## VDAC5P, Non-selective voltage-gated ion channel VDAC3, Bos taurus [A6H783]

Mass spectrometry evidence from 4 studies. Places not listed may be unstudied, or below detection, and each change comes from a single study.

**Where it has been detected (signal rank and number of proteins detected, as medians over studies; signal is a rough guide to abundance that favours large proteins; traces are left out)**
• cerebral cortex [rank 280 of 1200 (1 study)]
• arcuate nucleus [rank 700 of 4300 (1 study)]
• MDBK cells (Bos taurus with Caprine alphaherpesvirus 1) [rank 1200 of 3100 (1 study)]
• MDBK cells [rank 1300 of 3100 (1 study)]

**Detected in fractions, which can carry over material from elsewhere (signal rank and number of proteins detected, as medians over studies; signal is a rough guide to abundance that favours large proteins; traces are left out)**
• rod outer segments, membranes [rank 360 of 2900 (1 study)]